LPU83_2243 (DUF2059 domain-containing protein), Rhizobium favelukesii

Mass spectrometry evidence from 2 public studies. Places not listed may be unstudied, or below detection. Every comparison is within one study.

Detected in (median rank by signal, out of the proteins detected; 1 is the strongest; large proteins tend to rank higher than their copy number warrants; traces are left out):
  cultured cells — #100 of 3300 (1 study)

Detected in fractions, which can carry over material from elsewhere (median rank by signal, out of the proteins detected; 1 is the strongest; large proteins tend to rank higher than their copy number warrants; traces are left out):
  cultured cells, cytosol — #57 of 1800 (1 study)
  cultured cells, culture medium — #250 of 1000 (1 study)